**Lipid composition of ventricles from non-transgenic male mice on standard chow [1-255 of 510]**

This page covers heart ventricles from 26-week-old male C57BL/6 mice without the cardiomyopathy transgene, kept on standard chow and fasted for 6 hours before dissection. A targeted LC-MS/MS panel quantified lipids from many classes, including phospholipids, plasmalogens, ceramides, triglycerides and cholesteryl esters. The animals are the male healthy controls of a dilated cardiomyopathy study.

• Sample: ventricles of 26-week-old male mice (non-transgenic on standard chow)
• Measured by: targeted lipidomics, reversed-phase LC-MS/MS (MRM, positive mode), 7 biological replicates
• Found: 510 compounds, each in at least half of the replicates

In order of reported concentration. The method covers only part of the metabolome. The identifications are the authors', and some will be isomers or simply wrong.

• FA 18:0
• FA 16:0
• PE 18:0_22:6
• Cholesterol
• PC 16:0_22:6
• TG 54:3
• PC 18:0_22:6
• TG 54:4
• PE 16:0_22:6
• PC 16:0_20:4
• PC 16:0_18:1
• PC 16:0_18:2
• TG 52:2
• TG 52:3
• FA 18:1
• DG 18:1_18:1
• PI 18:0_20:4
• TG 54:5
• FA 18:2
• DG 18:0_22:6
• TG 50:1
• PE 18:1_22:6
• PC 18:0_20:4
• PE 18:0_20:4
• PE P-16:0/22:6
• PG 34:1
• TG 52:4
• TG 56:7
• PC 18:0_18:2
• PE P-18:1/22:6
• TG 50:2
• PC 38:5
• PC 16:0_16:0
• TG 56:6
• TG 54:2
• TG 58:8
• DG 16:0_18:1
• PC 18:1_22:6
• PE P-18:0/22:6
• PS 40:6
• PC 18:0_18:1
• PC 18:1_18:2
• PC 40:8
• DG 18:0_20:4
• PI 18:0_20:3
• TG 48:0
• TG 54:6
• TG 48:1
• TG 50:3
• PC P-16:0/22:6
• TG 52:1
• TG 48:2
• PG 36:2
• TG 58:9
• TG 56:8
• FA 22:6
• PC 18:0_22:5 or PC 20:1_20:4
• PE 38:5
• PI 36:2
• PC 18:1_18:1
• LPE 22:6
• PE 18:0_22:5
• DG 18:0_18:1
• CE 18:2
• DG 18:1_18:2
• PE 18:0_18:2
• PS 38:3
• FA 20:4
• PC P-38:5
• SM 40:1;O2
• TG 49:1
• SM 38:1;O2
• SM 18:1;O2/16:0
• PS 40:5
• LPC 16:0
• TG 52:5
• DG 18:0_18:2
• PC 16:0_20:3
• TG 51:2
• FA 22:5
• FA 20:3
• DG 16:0_16:0
• LPC 22:6
• PC O-16:0/22:6
• PC 32:1
• PE 16:0_20:4
• TG 50:0
• LPC 18:0
• Cer 18:1;O2/22:0
• PE P-16:0/22:5
• TG 48:3
• PE P-16:0/20:4
• PI 18:0_22:6
• TG 54:7
• CE 20:4
• PI 38:5
• SM 18:1;O2/24:1
• FA 16:1
• PC 16:0_18:0
• DG 16:0_18:2
• TG 53:2
• TG 51:1
• SM 18:1;O2/18:0 or SM 16:1;O2/20:0
• TG 58:10
• Cer 18:1;O2/20:0
• PC 18:2_18:2
• PE 18:1_18:2
• PE 18:0_18:1
• CE 16:1
• PE 16:0_18:2
• PC 38:6
• PS 36:1
• PI 18:0_22:5
• TG 54:1
• PC 18:0_20:3
• SM 18:1;O2/24:0
• CE 18:1
• PC 18:0_22:5
• PE 16:0_18:1
• PE P-18:0/20:4
• FA 15:0
• CE 22:6
• DG 18:1_22:6
• PS 38:4
• PE P-18:0/22:5
• PG 36:1
• LPE 18:0
• Cer 18:1;O2/24:1
• PE P-18:0/18:2
• SM 18:2;O2/20:0
• PE 17:0_22:6
• FA 18:3
• TG 50:4
• PE P-18:1/22:5
• CE 16:0
• FA 22:4
• DG 16:0_22:6
• LPC 18:1
• Ubiquinone
• PC 17:0_22:6
• Cer 18:2;O2/22:0
• PC P-18:1/22:6
• SM 38:3;O2
• PI 18:1_18:2
• PS 36:2
• PC P-16:0/20:4
• PE P-18:1/18:2
• PE P-16:0/18:2
• PC 16:0_18:3
• PC 16:1_22:6
• PI 16:0_20:4
• Cer 18:1;O2/24:0
• GM3 18:1;O2/20:0
• PC O-34:1
• DG 16:0_16:1
• TG 56:9
• PE P-17:0/22:6
• PE P-18:1/20:4
• PE O-16:0/22:6
• FA 20:2
• DG 16:1_18:1
• LPC 18:2
• SM 18:2;O2/22:0
• DG 18:2_18:2
• PC O-38:5
• SM 41:1;O2
• PC O-40:7
• TG 51:0
• DG 18:1_22:5
• PE P-20:0/22:6
• SM 39:1;O2
• TG 54:0
• PC 38:2
• PE 18:0_20:3
• PC P-16:0/18:1
• PC 14:0_16:0
• DG 18:1_20:3
• PC P-16:0/18:2
• Cer 18:1;O2/23:0
• PC 17:0_18:1
• PE 18:1_18:1
• SM 37:1;O2
• PC 17:0_18:2
• LPC 15:0
• LPC 20:4
• PA 34:1
• GM3 18:1;O2/22:0
• DG 18:1_20:4
• LPE 18:1
• PC O-16:0/16:0
• PC 33:1
• LPE 16:0
• PC 16:0_20:5
• DG 18:2_22:6
• PC 38:4
• PC O-16:0/20:4
• SM 18:0;O2/16:0
• CE 15:0
• PC P-18:0/22:6
• FA 17:1
• PI 18:0_18:1
• PC 18:0_22:4
• PC 31:0
• LPI 18:0
• PC O-34:2
• PC 42:7
• PE O-38:5
• TG O-52:2
• LPI 20:4
• PI 34:1
• PE P-16:0/18:1
• PC 17:0_20:4
• LPC 22:5
• PE 18:0_22:4
• PE P-16:0/22:4
• LPE 20:4
• PC 15:0_22:6
• PI 38:6
• DG 16:0_22:5
• Cer 18:2;O2/24:0
• PE O-18:1/22:6
• PE O-18:0/22:6
• LPE 18:2
• Cer 18:2;O2/24:1
• DG 18:1_18:3
• Cer 18:1;O2/21:0
• PC P-16:0/16:0
• PE 17:0_20:4
• SM 42:3
• PC O-18:0/22:6
• DG 16:0_20:4
• FA 20:5
• TG O-50:1
• Cer 18:2;O2/23:0
• SM 35:1;O2
• PC O-42:8
• PE 16:0_20:3
• PC 39:5
• PC 33:0
• PI 16:0_20:3
• DG 14:0_16:0
• CE 18:3
• Cer 18:1;O2/16:0
• PC P-18:0/22:5
• CE 20:5
• CE 18:2;O
• PE P-20:1/22:6
• PC 18:1_20:3
• PE P-18:0/18:1
• PC 32:2
• PI 18:0_22:4
• PA 36:2
• PI 18:0_20:2
• PC 14:0_22:6
• SM 36:2;O2

Only lipids included in the targeted panel could be ranked.